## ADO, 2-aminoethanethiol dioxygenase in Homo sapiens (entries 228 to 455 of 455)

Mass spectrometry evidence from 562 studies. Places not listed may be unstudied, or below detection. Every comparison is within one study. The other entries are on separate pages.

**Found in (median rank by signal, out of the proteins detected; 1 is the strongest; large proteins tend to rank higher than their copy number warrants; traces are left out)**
• bone marrow mesenchymal stem cells: #3200 of 5500 (2 studies, 2500 to 3900)
• HT-29 cells: #4100 of 9100 (3 studies, 3300 to 4800)
• intestinal organoid monolayers (Homo sapiens with microbial community): #3400 of 6300 (1 study)
• tumor: #3400 of 6200 (1 study)
• A549-ACE2 cells (Homo sapiens with Severe acute respiratory syndrome coronavirus 2): #3300 of 6000 (2 studies, 3100 to 3500)
• rectal cancer: #2700 of 4000 (1 study)
• stem cell-derived cerebral organoids: #3200 of 5600 (1 study)
• colon cancer cells: #3400 of 6100 (1 study)
• 293T cells: #3800 of 7600 (1 study)
• urinary bladder: #2900 of 4600 (1 study)
• MEG-01 cells: #3700 of 7300 (2 studies, 3000 to 4400)
• SNU-C5 cells: #3900 of 8000 (1 study)
• LP-1 cells: #3900 of 8100 (1 study)
• Huh7 cells (Homo sapiens with SARS coronavirus): #3500 of 6500 (1 study)
• lentoid bodies: #4100 of 8700 (1 study)
• Calu-3 cells: #3700 of 7400 (2 studies, 3700 to 3800)
• ES-2 cells: #3000 of 4800 (1 study)
• OCI-AML3 cells: #3100 of 5200 (2 studies, 2300 to 4000)
• HCT116 cells: #3600 of 6700 (16 studies, middle half 3300 to 3900)
• intermediate monocytes: #2800 of 4100 (1 study)
• A549-ACE2 cells: #3400 of 6000 (2 studies)
• OCI-AML2 cells: #3200 of 5200 (2 studies, 2400 to 4100)
• TEX cells: #3700 of 6800 (1 study)
• CD4+CCR6- T cells: #3200 of 5000 (1 study)
• pluripotent stem cell-derived neurons: #2800 of 4100 (1 study)
• high-grade glioma: #3000 of 4600 (1 study)
• fibroblasts (Homo sapiens with human cytomegalovirus): #3600 of 6600 (1 study)
• RPE1 cells: #3200 of 5100 (2 studies, 2900 to 3500)
• gastric cancer cell lines: #3900 of 7500 (1 study)
• A549 cells (Homo sapiens with Severe acute respiratory syndrome coronavirus 2): #3500 of 6000 (2 studies, 3100 to 3800)
• A431 cells: #4000 of 7900 (3 studies, 2100 to 4800)
• blood neutrophils: #3200 of 5000 (1 study)
• embryoid bodies: #3800 of 7200 (1 study)
• kidney tubular epithelial cells: #4300 of 9200 (1 study)
• THP-1 cells: #3600 of 6100 (5 studies, 2000 to 4100)
• MOLT-4 cells: #3400 of 5600 (2 studies, 3200 to 3600)
• LS1034 cells: #4000 of 7900 (1 study)
• LM2 cells: #3900 of 7400 (1 study)
• osteosarcoma cells: #3900 of 7100 (1 study)
• synovial membrane: #3800 of 7000 (1 study)
• DU145 cells: #3600 of 6200 (2 studies, 3600 to 3700)
• HaCaT cells (Homo sapiens with Human alphaherpesvirus 1): #3800 of 6600 (1 study)
• T-ALL cells: #4000 of 7500 (1 study)
• osteoblasts: #3900 of 7100 (1 study)
• NALM-6 cells: #4200 of 8100 (1 study)
• skin organoid epidermis: #3900 of 7100 (1 study)
• A-498 cells: #4000 of 7400 (1 study)
• HaCaT cells: #4200 of 8100 (2 studies, 3800 to 4600)
• aortic smooth muscle cells: #3400 of 5300 (1 study)
• bronchial epithelial cells (Homo sapiens with Severe acute respiratory syndrome-related coronavirus): #3500 of 5400 (1 study)
• iPSC-derived midbrain progenitor cells: #3800 of 6700 (1 study)
• AGS cells: #3400 of 5300 (3 studies, 3200 to 3600)
• pancreatic stroma: #3400 of 5300 (1 study)
• CaOV3 cells: #3300 of 5000 (1 study)
• AMO-1 cells: #3400 of 5300 (1 study)
• iPSC-derived astrocytes (Homo sapiens with JC polyomavirus): #4100 of 7600 (1 study)
• A549-ACE2 cells (Homo sapiens with Severe acute respiratory syndrome-related coronavirus): #3600 of 5700 (1 study)
• bronchial epithelial cells (Homo sapiens with Severe acute respiratory syndrome coronavirus 2): #3500 of 5400 (1 study)
• CD4+ T cells: #4200 of 7700 (2 studies, 3000 to 5300)
• bronchial epithelial cells: #3500 of 5500 (1 study)
• intestinal organoid monolayers: #3800 of 6300 (1 study)
• skin: #3500 of 5200 (3 studies, 2400 to 3600)
• cultured adipocytes: #3700 of 6000 (1 study)
• pancreatic cancer cells: #4000 of 7000 (2 studies, 3300 to 4800)
• iPSC-derived neuronal cells: #4200 of 7600 (1 study)
• urothelial cells (Homo sapiens with BK polyomavirus): #4200 of 7500 (1 study)
• DLD-1 cells: #4600 of 9300 (2 studies, 4400 to 4800)
• H1299 cells: #4200 of 7500 (2 studies, 3900 to 4500)
• valve interstitial cells: #4200 of 7600 (1 study)
• kidney: #3600 of 5400 (2 studies, 3100 to 4000)
• EBC-1 cells: #4100 of 7100 (1 study)
• MCF10A cells: #4400 of 8300 (2 studies)
• OV81.2 cells: #4100 of 7200 (1 study)
• T-REx-293 cells: #4600 of 8900 (1 study)
• foreskin fibroblasts: #4200 of 7200 (1 study)
• iPSC-derived cardiac cells: #4000 of 6800 (1 study)
• OCI-Ly1 cells: #4400 of 7900 (1 study)
• GP2d cells: #3900 of 6200 (1 study)
• MDA-MB-468 cells: #5100 of 11000 (1 study)
• 1321N1 cells: #5100 of 11000 (1 study)
• pancreas: #3900 of 6300 (2 studies, 3600 to 4200)
• NB4 cells: #3800 of 6000 (1 study)
• NCI-H1568 cells: #4200 of 7200 (1 study)
• LGG275 astrocytoma cells: #3600 of 5300 (1 study)
• OVSAHO cells: #3500 of 5000 (1 study)
• D283 Med cells: #4800 of 9600 (1 study)
• OE33 cells: #3600 of 5500 (1 study)
• urothelial cells: #4300 of 7500 (1 study)
• iPSC-derived microglia: #4000 of 6700 (2 studies, 3900 to 4200)
• KBM-7 cells: #4300 of 7500 (1 study)
• CD4+ CAR-T cells: #3600 of 5100 (1 study)
• colon goblet cells: #4100 of 6800 (1 study)
• adrenal gland: #4200 of 6900 (2 studies, 3400 to 4900)
• fibroblasts (Homo sapiens with Murine respirovirus): #4300 of 7300 (1 study)
• Mono-Mac-6 cells: #3900 of 6000 (1 study)
• colon organoids: #4300 of 7500 (1 study)
• HepG2 cells: #4600 of 8200 (8 studies, middle half 4100 to 5100)
• esophagus: #3900 of 5900 (2 studies, 3700 to 4100)
• fibroblasts: #4300 of 7300 (3 studies, 3000 to 4500)
• renal proximal tubular epithelial cells (Homo sapiens with BK polyomavirus): #4400 of 7500 (1 study)
• A549-hACE2 cells (Homo sapiens with Severe acute respiratory syndrome coronavirus 2): #4200 of 6700 (1 study)
• mesangial cells: #4200 of 6800 (1 study)
• Huh7 cells (Homo sapiens with Severe acute respiratory syndrome coronavirus 2): #4500 of 7600 (1 study)
• K029A cells: #4200 of 6600 (1 study)
• renal proximal tubular epithelial cells: #4500 of 7500 (1 study)
• iPSC-derived myoblasts: #3900 of 5700 (1 study)
• TT cells: #4700 of 8100 (1 study)
• jejunal enteroids: #4200 of 6700 (1 study)
• A549-hACE2 cells: #4300 of 6700 (1 study)
• PL-21 cells: #3900 of 5700 (1 study)
• exocrine pancreas parenchyma: #4000 of 5900 (1 study)
• KG-1a cells: #4000 of 6000 (1 study)
• iPSC-derived cardiomyocytes: #4200 of 6500 (3 studies, 2900 to 4600)
• RS4;11 cells: #4000 of 5800 (1 study)
• HFFF2 cells: #4300 of 6700 (1 study)
• MIA PaCa-2 cells: #4400 of 7000 (3 studies, 4000 to 5300)
• MM6 cells: #4100 of 5900 (1 study)
• SKOV3-IP1 cells: #4200 of 6300 (1 study)
• KG-1 cells: #4100 of 6000 (1 study)
• RCC4 cells: #4300 of 6300 (1 study)
• placenta barrier model: #4500 of 7000 (1 study)
• colorectal tumor: #5400 of 10000 (1 study)
• enteroids: #4300 of 6300 (1 study)
• SW1463 cells: #5100 of 8600 (1 study)
• jejunal enterocytes: #4300 of 6200 (1 study)
• cultured breast cell line: #4600 of 6900 (1 study)
• liver sinusoidal endothelial cells: #4500 of 6800 (1 study)
• LPS141 cells: #4500 of 6600 (1 study)
• 1BR3-hTERT cells: #4700 of 7400 (1 study)
• retinal pigment epithelium: #4700 of 7100 (1 study)
• OVCAR-8 cells: #4500 of 6600 (1 study)
• Ramos cells: #4500 of 6700 (2 studies, 4500 to 4600)
• lung adenocarcinoma cells: #4700 of 7100 (2 studies, 3600 to 5800)
• WM239A cells: #4700 of 7200 (1 study)
• BJ-5ta cells: #4500 of 6400 (1 study)
• VCaP cells: #4700 of 7100 (1 study)
• HFFF2 cells (Homo sapiens with Human betaherpesvirus 5): #4700 of 6800 (1 study)
• cultured cancer cells: #5200 of 8300 (1 study)
• HFFF-TERT fibroblasts (Homo sapiens with human cytomegalovirus): #4800 of 7300 (1 study)
• Huh7 cells (Homo sapiens with MERS coronavirus): #4700 of 6900 (1 study)
• patient-derived tumoroids: #4600 of 6600 (1 study)
• HMy2.C1R cells: #5100 of 7700 (1 study)
• MEL202 R625G-DEG cells: #5200 of 7900 (1 study)
• COR-L24 cells: #5400 of 8500 (1 study)
• MCF7 and T47D cells: #5200 of 7400 (1 study)
• BT-20 cells: #5500 of 8100 (1 study)
• MAST109 cells: #5800 of 8700 (1 study)
• Mast97 cells: #5900 of 8700 (1 study)

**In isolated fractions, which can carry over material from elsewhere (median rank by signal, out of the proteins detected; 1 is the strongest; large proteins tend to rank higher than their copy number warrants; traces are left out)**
• retina, lysis buffer extract: #700 of 4400 (1 study)
• retina, RIPA buffer extract: #1300 of 4600 (1 study)
• hippocampus, lysis buffer extract: #1300 of 4300 (1 study)

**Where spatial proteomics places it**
• cytosol: U2OS cells, SGBS adipocytes, iNeurons
• mitochondrion: HEK293 cells

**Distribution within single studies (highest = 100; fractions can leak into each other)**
• HCC1187 cells 100, LCC2 cells 66, SK-BR-3 cells 58, HCC1569 cells 54, down to HCC1937 cells 44
• SK-N-AS cells 100, HEK293T cells 88, Jurkat cells 69, CAL-33 cells 44
• PH5CH hepatocytes 100, SNU-182 cells 90, HLE cells 77, HLF cells 69, down to PLC/PRF/5 cells 41
• BLM cells 100, SK-MEL-2 cells 79, SK-MEL-147 cells 77, K562 cells 56, down to A431 cells 29
• PH5CH cells 100, PH5CH-LTm cells 99, PH5CM-LTb1 cells 91, SNU-182 cells 90, down to PLC/PRF/5 cells 41
• fractions of neural stem cells: cytosol 100, whole 96, nucleus 49
• fractions of HEK293T cells: whole 100, microsomes 74, REEP5-positive ER membrane vesicles 37
• fractions of HEK293T cells: whole 100, microsomes 65, SEC61b-positive ER membrane vesicles 20

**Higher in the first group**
• human A549 cells | NS1 G184R vs NS1 G184 virus (dsRNA-binding mutant, F103/M106 background) | 2-fold (n=6)
• human ASC/TERT1 adipose-derived mesenchymal stem cells carrying an empty vector | osteogenic induction for 14 days vs growth medium (day 0), mock control cells | 1.5-fold (n=3)
• chromatin fraction of human BLaER1 cells | 24 h after induction vs uninduced, both DMSO vehicle | 2.4-fold (n=3)
• human BT-549 breast cancer cells vs human MCF-10A breast epithelial cells | BT-549 triple-negative breast cancer cells vs non-tumorigenic MCF-10A cells | 1.9-fold (n=9)
• human Calu-3 cells | SARS-CoV-2 infection (24 h) vs mock | 1.5-fold (n=3)
• human HEK293 wild-type cells | hypoxia (1% O2, 1 week) vs normoxia (21% O2) | 1.9-fold (n=3)
• human HEK293T cells | chronic heat stress 39 °C for 1 day vs 37 °C, wild type | 1.6-fold (n=3)
• human HFF-1 foreskin fibroblasts | HCMV infection (72 h) vs mock, in ZAP knockout cells | quantified only in KO HCMV 72h (n=4)
• human HT29 colorectal cancer cells | PHD2 and GSTP1 double knockout vs control | 1.7-fold (n=3)
• H9 human embryonic stem cells differentiating into induced neurons by NGN2 induction | day 8 vs day 0 of neuronal differentiation | 1.6-fold (n=2)
• H9 human embryonic stem cells differentiating into induced neurons by NGN2 induction | day 10 vs day 0 of neuronal differentiation | 1.6-fold (n=2)
• H9 human embryonic stem cells differentiating into induced neurons by NGN2 induction | day 12 vs day 0 of neuronal differentiation | 1.6-fold (n=2)
• human iPSC-derived cells carrying doxycycline-inducible NGN2, cultured feeder-free | day 7 of neuronal induction vs undifferentiated iPSCs | 2.2-fold (n=3)
• human iPSC-derived cells carrying doxycycline-inducible NGN2, cultured feeder-free | day 14 of neuronal induction vs undifferentiated iPSCs | 2-fold (n=3)
• human induced pluripotent stem cells 201B7 vs human dermal fibroblasts HDF1388 in culture | iPSC 201B7 vs parental dermal fibroblasts | 2.3-fold (n=3)
• human KOLF2.1J iPSCs differentiated into neurons in culture | day 10 of neuronal differentiation vs undifferentiated iPSCs | 1.8-fold (n=5)
• human KOLF2.1J iPSCs differentiated into neurons in culture | day 14 of neuronal differentiation vs undifferentiated iPSCs | 1.8-fold (n=5)
• human KOLF2.1J iPSCs differentiated into neurons in culture | day 21 of neuronal differentiation vs undifferentiated iPSCs | 1.9-fold (n=5)
• human KOLF2.1J iPSCs differentiated into neurons in culture | day 28 of neuronal differentiation vs undifferentiated iPSCs | 2.3-fold (n=5)
• human jejunal enteroids derived from adult stem cells | apical-out suspension culture vs Matrigel culture, both in differentiation medium for 6 days | 1.7-fold (n=4)
• human K562 chronic myeloid leukemia cells and their imatinib-resistant derivative ImR | imatinib-resistant ImR vs parental K562, both drug-free | 1.5-fold (n=4)
• human LNCaP prostate cancer cells vs human RWPE-1 benign prostate epithelial cells | LNCaP prostate cancer cells vs benign RWPE-1 cells, both in MEM | 2.9-fold (n=3)
• human LUHMES cells differentiated towards neurons in culture | day 15 of differentiation vs day 0, wild type | 2.2-fold (n=3)
• human MDA-MB-231 triple-negative breast cancer cells | cisplatin-resistant vs cisplatin-sensitive | 1.9-fold (n=3)
• human MDA-MB-231 breast cancer cells vs human MCF-10A breast epithelial cells | MDA-MB-231 triple-negative breast cancer cells vs non-tumorigenic MCF-10A cells | 4.1-fold (n=9)
• human primary myoblasts from quadriceps muscle | Zika virus Pf13 (48 h) vs mock-infected | quantified only in Pf13 48 h (n=3)
• human OV231 ovarian cancer cells | wheldone (1 µM, 24 h) vs DMSO | 1.6-fold (n=3)
• human PaTu-8902 pancreatic cancer cells | 5 uM brequinar (7 days) vs DMSO | 1.8-fold (n=3)
• human PC3 prostate cancer cells vs human RWPE-1 benign prostate epithelial cells | PC3 prostate cancer cells vs benign RWPE-1 cells, both in MEM | 4.7-fold (n=3)
• human ReNcell neural stem cells differentiated into neurons | day 18 vs day 0 of neuronal induction, 2D culture | 1.5-fold (n=2)
• PMA-differentiated human THP-1 macrophages vs human THP-1 cells | PMA-differentiated M0 macrophages vs undifferentiated THP-1 monocytes | 1.7-fold (n=3)
• trophoblast organoids derived from human trophoblast stem cells | BAP1 overexpression vs control | quantified only in Organoid BAP1-OE (n=3)
• human UM-Chor1 chordoma cells expressing Cas9 | TBXT-inhibiting DARPin D4 vs control DARPin E3_5, both with IGFBP3 knockout | 1.8-fold (n=3)

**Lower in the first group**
• human 22Rv1 prostate cancer cells | PeS-9 (4 µM, 48 h) vs DMSO vehicle | quantified only in DMSO 48 h (n=3)
• human A673 Ewing sarcoma cells with doxycycline-inducible EWSR1-FLI1 shRNA | doxycycline-induced EWSR1-FLI1 knockdown vs untreated | 1.7-fold (n=3)
• primary B cells isolated from human peripheral blood and cultured | EBV infection (2 days) vs uninfected | 1.3-fold (n=3)
• primary B cells isolated from human peripheral blood and cultured | EBV infection (4 days) vs uninfected | 1.6-fold (n=3)
• primary B cells isolated from human peripheral blood and cultured | EBV infection (7 days) vs uninfected | 1.4-fold (n=3)
• primary B cells isolated from human peripheral blood and cultured | EBV infection (28 days) vs uninfected | 1.4-fold (n=3)
• human CHLA-10 Ewing sarcoma cells with doxycycline-inducible EWSR1-FLI1 shRNA | doxycycline-induced EWSR1-FLI1 knockdown vs untreated | 1.6-fold (n=3)
• human EW-3 Ewing sarcoma cells with doxycycline-inducible EWSR1-ERG shRNA | doxycycline-induced EWSR1-ERG knockdown vs untreated | 1.7-fold (n=3)
• human EW-7 Ewing sarcoma cells with doxycycline-inducible EWSR1-FLI1 shRNA | doxycycline-induced EWSR1-FLI1 knockdown vs untreated | 1.6-fold (n=3)
• human HFFF-TERT fibroblasts | MG132 (from 2 h after infection) vs no MG132, in vaccinia virus infection at 12 h | 1.3-fold (n=3)
• human iPSC-derived cardiomyocytes | day 60 vs day 5 of maturation, cTnC D65A mutant | 2.6-fold (n=3)
• human Ff-I01 iPSCs differentiated into hepatocyte-like cells in 2D culture | day 13 of differentiation vs day 0 iPSCs | 1.6-fold (n=3)
• human K029A melanoma cells | chronic BRAF-inhibitor resistant vs parental, both DMSO-treated | 1.4-fold (n=3)
• laser-microdissected cells from FFPE lymph node tissue of a patient with composite lymphoma | classical Hodgkin lymphoma cells vs germinal centre B cells | 2.7-fold (n=4, technical repeats)
• laser-microdissected cells from FFPE lymph node tissue of a patient with composite lymphoma | classical Hodgkin lymphoma cells vs small lymphocytic lymphoma cells | 5.2-fold (n=4, technical repeats)
• human MCF-7 breast cancer cells FACS-sorted from 3D spheroids | co-culture with neural progenitor cells vs spheroids alone | 1.4-fold (n=4)
• human RPE1 cells arrested in G1 with palbociclib | enlarged cells vs contact-inhibited cells, both in palbociclib for 6 days | 1.3-fold (n=3)
• human SH-SY5Y neuroblastoma cells | retinoic acid in 10% FBS for 6 days vs undifferentiated | 1.5-fold (n=3)
• human THP-1 cells | Semliki Forest virus infection vs mock | 2.2-fold (n=4)
• human U251 glioblastoma cells under continuous temozolomide treatment | temozolomide for 6 days vs untreated | 1.7-fold (n=5)

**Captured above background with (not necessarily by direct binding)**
• anti-FLAG pull-downs from human 293 cells transfected with FLAG-AK2 vs anti-FLAG pull-downs from human 293 cells transfected with empty vector | FLAG-AK2 pull-down vs empty vector pull-down, both SDA crosslinked in cells | 2.2-fold (n=3)
• GlcNAz click-chemistry pull-downs from human HEK293T cells | GlcNAz labeling vs no GlcNAz | 8.3-fold (n=3)

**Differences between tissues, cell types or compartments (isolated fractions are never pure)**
• extracellular vesicles isolated by density gradient from postmortem brain tissue of individuals with Alzheimer's disease | density fraction 4 (endo-lysosomal-enriched EVs) vs fraction 1 (plasma membrane-enriched EVs) | 2.1-fold lower (n=8)
• Homo sapiens CD4+ T cells | nucleus vs cytosol, resting cells | 1.9-fold lower (n=3)
• cortical brain tissue of healthy adult humans | isolated cerebral vessels vs bulk cortical tissue | 8.5-fold lower (n=4)
• Homo sapiens | foreskin fibroblasts vs H9 embryonic stem cells | 1.3-fold lower (n=3)
• human HEK293T cells expressing cleavable epitope-tagged REEP5 | microsomes vs cell lysate | 1.4-fold lower (n=3)
• human HEK293T cells expressing cleavable epitope-tagged SEC61b | microsomes vs cell lysate | 1.6-fold lower (n=3)
• Homo sapiens | HT-29 cells vs iPSCs | 1.6-fold lower (n=3)
• human neural stem cells | nucleus vs whole cell input | 1.8-fold lower (n=4)
• human neural stem cells | nucleus vs cytosol | 2-fold lower (n=4)
• Homo sapiens | hSYN1::dTomato+ neurons vs SOX2::EGFP+ progenitors at day 40 | 1.6-fold higher (n=3)
• Homo sapiens | PC3 vs 22RV1 cells, both vehicle controls in full medium | 6.6-fold higher (n=2)
• Homo sapiens | fibroblast-like synoviocytes vs mesenchymal stromal cells | 1.6-fold lower (n=5)